== Callithrix jacchus STOM – Stomatin ==

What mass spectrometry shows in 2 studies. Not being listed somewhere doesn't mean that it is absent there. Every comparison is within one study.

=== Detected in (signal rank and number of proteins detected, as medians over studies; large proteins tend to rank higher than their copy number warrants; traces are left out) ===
• testis; rank 700 of 2500 (1 study)
• testicular peritubular cells; rank 1200 of 2200 (1 study)

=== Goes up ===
• bleomycin (25 µg/ml, 24 h, analysed after 10 days) vs DMSO vehicle — immortalized marmoset testicular peritubular cells (iMKTPC) in culture — 2.4-fold (n=4)